**CACNB1, Voltage-dependent L-type calcium channel subunit beta-1, Sus scrofa**

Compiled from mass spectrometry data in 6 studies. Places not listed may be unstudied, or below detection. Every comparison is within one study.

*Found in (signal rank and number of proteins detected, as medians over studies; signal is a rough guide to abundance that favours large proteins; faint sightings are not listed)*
fermented sausage (Sus scrofa with Lactococcus lactis) [rank 350 of 1900 (1 study)]
skeletal muscle [rank 240 of 780 (1 study)]
skeletal muscle [rank 480 of 1900 (2 studies, 460 to 500)]
longissimus dorsi muscle [rank 1000 of 5100 (1 study)]
cerebral cortex [rank 2100 of 4600 (1 study)]
caudate nucleus [rank 2200 of 5100 (1 study)]

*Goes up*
longissimus dorsi muscle of large-body Lijiang pigs | 6 months vs 0 months old, large-body Lijiang pigs | 3.2x (n=3)
longissimus dorsi muscle of small-body Lijiang pigs | 6 months vs 0 months old, small-body Lijiang pigs | 2.7x (n=3)

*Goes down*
skeletal muscle (tibialis cranialis) of 3.5-month-old pigs | Duchenne muscular dystrophy model (DMD exon 52 deletion) vs wild type | 2.4x (n=3)